# Aacs (Acetoacetyl-CoA synthetase) in Rattus norvegicus

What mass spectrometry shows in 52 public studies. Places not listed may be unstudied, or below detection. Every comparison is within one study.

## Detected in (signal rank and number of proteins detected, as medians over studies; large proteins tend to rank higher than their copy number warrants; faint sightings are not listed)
INS-1 832/13 cells  no. 180 of 3200 (1 study)
INS-1E cells  no. 370 of 6300 (2 studies, 280 to 460)
INS-1 cells  no. 450 of 5000 (1 study)
cultured neuronal cells  no. 620 of 6300 (1 study)
C6 cells  no. 550 of 1300 (1 study)
oligodendrocyte precursor cells  no. 950 of 3400 (1 study)
PC12 cells  no. 1100 of 3600 (3 studies, 510 to 1200)
prostate  no. 1100 of 3900 (1 study)
nucleus accumbens  no. 1600 of 5900 (2 studies, 370 to 2800)
cardiac fibroblasts  no. 1200 of 2800 (1 study)
trigeminal ganglion  no. 1600 of 4800 (1 study)
bone marrow mesenchymal stromal cells  no. 2100 of 7300 (1 study)
astrocytes  no. 1500 of 3700 (1 study)
spinal cord  no. 2000 of 5500 (4 studies, 1300 to 4200)
cortical neurons  no. 1500 of 3300 (2 studies, 1300 to 1800)
liver  no. 1600 of 3500 (6 studies, 490 to 4700)
submandibular gland  no. 1900 of 4700 (1 study)
lateral septum  no. 2000 of 3800 (1 study)
hippocampus  no. 3100 of 8500 (2 studies, 2400 to 3800)
cerebral cortex  no. 2200 of 3900 (1 study)
RCS cells  no. 2100 of 3400 (1 study)
thymus  no. 2300 of 3800 (1 study)
medial prefrontal cortex  no. 2600 of 4500 (1 study)
cerebellar white matter  no. 2800 of 4900 (1 study)
frontal cortex  no. 3300 of 5800 (2 studies)
cardiomyocytes  no. 2800 of 4000 (3 studies, 1700 to 2800)
brain  no. 3300 of 5700 (2 studies, 1600 to 5100)
NR8383 cells  no. 3500 of 6000 (1 study)
heart primordium  no. 3900 of 7200 (1 study)
neurointermediate lobe of pituitary  no. 4000 of 7400 (2 studies, 3200 to 4800)

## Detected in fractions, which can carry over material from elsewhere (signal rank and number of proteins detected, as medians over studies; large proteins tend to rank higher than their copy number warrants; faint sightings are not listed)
INS-1E cells, cytoplasm  no. 190 of 6800 (1 study)

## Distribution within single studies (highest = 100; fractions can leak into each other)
fractions of INS-1E cells: cytoplasm 100, whole 32, nucleus 1, membranes 1

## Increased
angiotumoroid (tumor cells plus microvascular fragments) vs tumor cell spheroid — angiotumoroids of primary rat breast tumor cells co-cultured with adipose-derived microvascular fragments in low-attachment culture vs spheroids of primary rat breast tumor cells grown in low-attachment culture — 1.9× (n=4)
angiotumoroid (tumor cells plus microvascular fragments) vs microvascular fragment spheroid — angiotumoroids of primary rat breast tumor cells co-cultured with adipose-derived microvascular fragments in low-attachment culture vs spheroids of rat adipose-derived microvascular fragments grown in low-attachment culture — 1.7× (n=4)
bile acid diet (1% w/w, 10 days) vs control diet — colonic epithelial cells isolated from male Wistar Munich rats — 1.4× (n=5)
doxorubicin vs saline — hearts of young Sprague-Dawley rats, males and females pooled — quantified only in doxorubicin (n=6)
24 h after oleic acid vs before treatment — lung tissue of rats — 1.7× (n=3)
Tbx18 transduction vs GFP transduction — neonatal rat ventricular myocytes in culture — 1.8× (n=5)
iE-DAP with CDX vs iE-DAP alone — rat alveolar macrophage NR8383 cells — 1.5× (n=4)

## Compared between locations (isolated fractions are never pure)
cardiac fibroblasts vs cardiomyocytes — Rattus norvegicus — 2× higher (n=3)
cytoplasm vs total lysate — Rattus norvegicus INS-1E cells — 2.3× higher (n=3)
membrane fraction vs total lysate — Rattus norvegicus INS-1E cells — 60× lower (n=3)
nucleus vs total lysate — Rattus norvegicus INS-1E cells — 28× lower (n=3)
testis vs liver, both fresh frozen — Rattus norvegicus — 8.1× lower (n=4)